Rhodanobacter sp. FW104-10B01 planktonic cells in SGW medium: pH 4 versus pH 7

Rhodanobacter sp. FW104-10B01 is an acid-tolerant denitrifying bacterium from contaminated groundwater at Oak Ridge. Free-swimming cells were grown in a second medium, SGW, at pH 4 or pH 7, and their proteomes were compared by label-free mass spectrometry.

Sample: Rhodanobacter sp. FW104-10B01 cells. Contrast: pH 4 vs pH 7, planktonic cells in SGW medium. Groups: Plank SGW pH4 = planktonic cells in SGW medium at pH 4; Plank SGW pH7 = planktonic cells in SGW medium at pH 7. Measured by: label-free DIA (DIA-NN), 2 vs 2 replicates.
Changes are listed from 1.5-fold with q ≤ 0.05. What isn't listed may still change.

Of 1345 proteins tested, 14 were higher and 8 lower in “Plank SGW pH4” than in “Plank SGW pH7”.

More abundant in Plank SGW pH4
Gene or accession	Protein	Factor
regB	Sensor histidine kinase RegB	12-fold
FHOMJJCM_00874	hypothetical protein	12-fold
FHOMJJCM_03384	hypothetical protein	7.7-fold
FHOMJJCM_03251	hypothetical protein	6.9-fold
FHOMJJCM_03365	hypothetical protein	5.6-fold
hisG	ATP phosphoribosyltransferase	5.3-fold
FHOMJJCM_02895	hypothetical protein	4.3-fold
FHOMJJCM_02375	hypothetical protein	2.7-fold
FHOMJJCM_01208	hypothetical protein	2.6-fold
dps_2	DNA protection during starvation protein	2.3-fold
FHOMJJCM_00530	hypothetical protein	2.2-fold
FHOMJJCM_02071	hypothetical protein	2.2-fold
dat	Diaminobutyrate--2-oxoglutarate aminotransferase	1.8-fold
FHOMJJCM_02682	Alpha-amylase	1.7-fold

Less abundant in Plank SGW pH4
Gene or accession	Description	Factor
FHOMJJCM_02117	hypothetical protein	7.9-fold
cbaA	Cytochrome c oxidase subunit 1	6.3-fold
pilY1_2	Type IV pilus biogenesis factor PilY1	6-fold
asnB_1	Asparagine synthetase B [glutamine-hydrolyzing]	3.5-fold
zraR_2	Transcriptional regulatory protein ZraR	2.2-fold
FHOMJJCM_02996	hypothetical protein	2-fold
trg_2	Methyl-accepting chemotaxis protein III	1.9-fold
cirA_3	Colicin I receptor	1.9-fold

Few proteins differ in this medium compared with the acid response seen in NLDM. Among those higher at pH 4 are the redox-sensing histidine kinase RegB and the starvation-protection protein Dps, while a cytochrome c oxidase subunit and the type IV pilus factor PilY1 are lower.